**VPS26A (VPS26, retromer complex component A) in Cavia porcellus**

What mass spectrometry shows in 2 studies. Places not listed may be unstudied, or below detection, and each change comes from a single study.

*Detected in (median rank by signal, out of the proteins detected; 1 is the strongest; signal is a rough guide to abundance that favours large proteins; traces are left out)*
  choroid [#890 of 6700 (1 study)]
  sclera [#1100 of 6100 (1 study)]
  retina [#2000 of 6600 (1 study)]
  cochlea [#900 of 1300 (1 study)]